Cricetulus griseus I79_004125 (Heterogeneous nuclear ribonucleoprotein A3) [G3H1U2]

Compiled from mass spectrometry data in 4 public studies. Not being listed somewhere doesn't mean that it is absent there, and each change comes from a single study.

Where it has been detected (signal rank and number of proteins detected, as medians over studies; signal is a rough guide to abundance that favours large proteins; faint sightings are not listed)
- CHO-K1 cells | #250 of 4400 (3 studies, 81 to 320)
- CHO-K1GS cells | #320 of 4700 (1 study)

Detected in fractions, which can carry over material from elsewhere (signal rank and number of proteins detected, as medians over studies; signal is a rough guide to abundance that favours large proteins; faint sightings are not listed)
- CHO cells, subcellular fractions pooled | #100 of 4600 (1 study)